Title: SM 38:0;O3

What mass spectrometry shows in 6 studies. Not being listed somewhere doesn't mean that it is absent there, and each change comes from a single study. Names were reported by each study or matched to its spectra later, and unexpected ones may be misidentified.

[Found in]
• brain (Mus musculus) | 2 studies
• basal ganglia (Mus musculus) | 2 studies
• cerebellum (Mus musculus) | 2 studies
• cerebral cortex (Mus musculus) | 2 studies
• hippocampus (Mus musculus) | 2 studies
• hypothalamus (Mus musculus) | 2 studies
• medulla (Mus musculus) | 2 studies
• midbrain (Mus musculus) | 2 studies
• olfactory bulb (Mus musculus) | 2 studies
• pons (Mus musculus) | 2 studies
• thalamus (Mus musculus) | 2 studies
• whole body (Haemonchus contortus) | 1 study
• liver (Mus musculus) | 1 study
• hippocampus (Rattus norvegicus) | 1 study
• kidney (Rattus norvegicus) | 1 study
• lung (Rattus norvegicus) | 1 study